M0XYI8 Uncharacterized protein, Hordeum vulgare

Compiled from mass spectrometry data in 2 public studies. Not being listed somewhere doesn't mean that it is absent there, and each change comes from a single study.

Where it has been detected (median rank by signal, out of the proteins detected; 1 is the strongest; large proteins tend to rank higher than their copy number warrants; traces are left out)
  root  no. 130 of 1900 (1 study)
  root tip  no. 240 of 3900 (1 study)
  shoot  no. 390 of 1800 (1 study)

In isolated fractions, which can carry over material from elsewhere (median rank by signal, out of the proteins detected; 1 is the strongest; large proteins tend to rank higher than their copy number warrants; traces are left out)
  root tip, chromosome-depleted fraction  no. 690 of 4200 (1 study)
  root tip, chromosomes  no. 850 of 3400 (1 study)

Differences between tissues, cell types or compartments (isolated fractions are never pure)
  Hordeum vulgare; shoot vs root, untreated: 2.9× lower (n=3)